# Rv2603c (Probable transcriptional regulatory protein Rv2603c), Mycobacterium tuberculosis [P9WGA5]

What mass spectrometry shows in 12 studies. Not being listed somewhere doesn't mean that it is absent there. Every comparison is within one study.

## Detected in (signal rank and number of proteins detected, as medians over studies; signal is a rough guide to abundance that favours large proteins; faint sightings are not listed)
cultured cells: #490 of 2000 (11 studies, middle half 400 to 590)

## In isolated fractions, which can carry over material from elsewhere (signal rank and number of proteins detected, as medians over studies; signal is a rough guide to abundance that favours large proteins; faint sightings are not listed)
cultured cells, culture medium: #120 of 780 (1 study)

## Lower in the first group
acid stress pH 4.5 vs pH 6.5, in culture filtrate of Mycobacterium tuberculosis clinical isolate S169 cultures: 5.1× (n=3)